Title: Danio rerio epb41l3b Band 4.1-like protein 3b [Q6NSM6]

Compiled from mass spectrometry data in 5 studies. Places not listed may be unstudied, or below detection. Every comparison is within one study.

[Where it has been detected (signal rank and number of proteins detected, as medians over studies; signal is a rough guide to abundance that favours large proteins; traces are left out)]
larval trunk: #1700 of 5700 (1 study)
larva: #2300 of 6000 (1 study)
atrium: #2200 of 5300 (1 study)
ventricle: #2300 of 5000 (1 study)
sperm: #2500 of 4700 (1 study)
PAC2 cells: #3400 of 6400 (1 study)

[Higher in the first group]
zebrafish PAC2 embryonic cell line cultured cells | day 28 (late stationary phase) vs day 4 (early exponential phase) | 1.9× (n=3)
zebrafish PAC2 embryonic cell line cultured cells | day 18 (early stationary phase) vs day 7 (mid-exponential phase) | 1.7× (n=3)